Rattus norvegicus M0R5H9 Uncharacterized protein

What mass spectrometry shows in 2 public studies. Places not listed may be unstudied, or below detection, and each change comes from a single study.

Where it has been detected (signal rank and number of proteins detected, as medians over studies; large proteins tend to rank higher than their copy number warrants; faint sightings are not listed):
cardiomyocytes | #2900 of 5500 (1 study)

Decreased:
thapsigargin 200 nM (16 h) vs untreated, in rat INS-1E insulinoma cells: 1.5x (n=2)
thapsigargin 200 nM (24 h) vs untreated, in rat INS-1E insulinoma cells: 1.8x (n=2)